## Metabolites in uninoculated modified brain heart infusion broth used for mouse gut bacteria

This is the sterile growth medium used to culture mouse intestinal bacteria: brain heart infusion broth with cysteine, sodium sulfide, hemin, menadione and mucin, pre-reduced in an anaerobic chamber. It was centrifuged and extracted with methanol in the same way as the bacterial culture supernatants, so it serves as the baseline against which bacterial consumption or secretion can be judged. Metabolites were measured by targeted HILIC LC-MS in negative ion mode.

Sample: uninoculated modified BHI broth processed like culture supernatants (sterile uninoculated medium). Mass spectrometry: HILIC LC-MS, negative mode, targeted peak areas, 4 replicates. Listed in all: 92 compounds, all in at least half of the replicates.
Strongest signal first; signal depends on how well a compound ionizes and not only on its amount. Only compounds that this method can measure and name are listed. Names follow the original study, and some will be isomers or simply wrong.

Pyroglutamic acid; Succinic acid; Arginine; Glutamic acid; Adenine; Hypoxanthine; Uracil; Xanthine; Lysine; Serine; Threonine; Leucine; Histidine; Inosine; Methionine; Phenylalanine; Tyrosine; Asparagine; 4-Hydroxybenzaldehyde; Tryptophan; Uridine; Ornithine; Glycerol 3-phosphate; Carnosine.
Aspartic acid; Valine; Taurine; Guanine; Guanosine; Nicotinic acid; Hippuric acid; N-Acetylalanine; 3-Hydroxybutyric acid; N-Acetylglutamic acid; Adenosine; Ketoleucine; Uric acid; Alanine; Creatinine; Creatine; N-Acetylmethionine; 3-Methyl-2-oxovaleric acid; cAMP; Xanthosine; cGMP; Pantothenic acid; 2',3'-Cyclic CMP; Orotic acid.
UMP; CMP; GMP; Cytidine: detected in 3 of 4; N-Acetylaspartic acid; Azelaic acid; N-Acetylasparagine; Pyrrole-2-carboxylic acid; Allantoin; Riboflavin; Indoxyl sulfate; Proline; Biotin; Shikimic acid; 4-Hydroxybenzoic acid; Maleamic acid; 3-Hydroxybenzoic acid; Galactose 1-phosphate; AMP; Cysteic acid; Pterin; trans-4-Hydroxyproline; 6-Hydroxynicotinic acid; 4-Guanidinobutanoic acid.
Glucose 6-phosphate; 5-Hydroxylysine; Phosphoethanolamine; 12-Hydroxylauric acid; Glucosamine 6-phosphate; 10-Hydroxydecanoic acid; dTMP; Phosphoserine; Ferulic acid; Hypotaurine; Aminoisobutyric acid; Glycocholic acid; Indolepyruvic acid; Guanidoacetic acid; Glucosaminic acid; Deoxycytidine: detected in 3 of 4; IMP; dCMP; Cinnamaldehyde: detected in 3 of 4; S-Carboxymethyl-cysteine: detected in 2 of 4.

Pyroglutamic and succinic acids lead the list, followed largely by free amino acids and purine and pyrimidine bases, as expected for a broth made from animal brain and heart infusion. Animal-derived compounds such as carnosine, taurine, creatine and creatinine are also present. Pyroglutamic acid can form from glutamine or glutamate during sample handling and in the ion source, so its prominence may partly reflect conversion and not only the broth's own content.